# Secreted proteins of human HBEC3-KT bronchial epithelial cells expressing EGFR L858R versus GFP

HBEC3-KT are immortalized, non-transformed human bronchial epithelial cells. Here they were engineered by lentiviral transduction to express either the lung-cancer driver EGFR L858R, a constitutively active mutant of the EGF receptor, or GFP as a control, both with wild-type p53. This models an early, pre-malignant step of EGFR-driven lung adenocarcinoma. Conditioned medium was collected after 24 hours in supplement-free medium.

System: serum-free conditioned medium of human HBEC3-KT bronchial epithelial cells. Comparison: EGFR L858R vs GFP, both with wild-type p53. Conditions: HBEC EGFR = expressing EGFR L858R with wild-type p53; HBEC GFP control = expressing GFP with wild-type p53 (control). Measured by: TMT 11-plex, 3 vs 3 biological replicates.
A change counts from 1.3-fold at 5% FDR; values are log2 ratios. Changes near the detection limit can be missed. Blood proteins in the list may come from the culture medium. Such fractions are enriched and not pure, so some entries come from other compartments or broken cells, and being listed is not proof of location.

Of 857 proteins tested, 9 were higher and 8 lower in “HBEC EGFR” than in “HBEC GFP control”.

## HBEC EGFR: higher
Inhibin beta A chain (INHBA): +0.9, q=0.0004; Tubulointerstitial nephritis antigen-like (TINAGL1): +0.8, q=0.004; Kallikrein-5 (KLK5): +0.7, q=0.002; Alpha-1-antichymotrypsin (SERPINA3): +0.7, q=0.0003; Syndecan-4 (SDC4): +0.6, q=0.0007; Kallikrein-6 (KLK6): +0.6, q=0.002; Syndecan-1 (SDC1): +0.5, q=0.01; Endoplasmic reticulum chaperone BiP (HSPA5): +0.4, q=0.002; Endoplasmin (HSP90B1): +0.4, q=0.004.

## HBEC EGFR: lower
Elafin (PI3): -0.9, q=0.0005; Carboxypeptidase A4 (CPA4): -0.9, q=0.0003; Serum amyloid A-1 protein (SAA1): -0.8, q=0.002; Angiogenin (ANG): -0.6, q=0.05; Complement C3 (C3): -0.5, q=0.0004; B-cell receptor-associated protein 31 (BCAP31): -0.5, q=0.02; Ganglioside GM2 activator (GM2A): -0.5, q=0.0007; Fibronectin (FN1): -0.4, q=0.003.

The changes are modest, all under twofold. The EGFR-mutant cells release more of the kallikreins KLK5 and KLK6, activin A (INHBA), syndecans 1 and 4, and the ER chaperones BiP and endoplasmin. Elafin (PI3), serum amyloid A1 and complement C3 are lower. The two lines were separately transduced and selected, so some differences may reflect the lines themselves.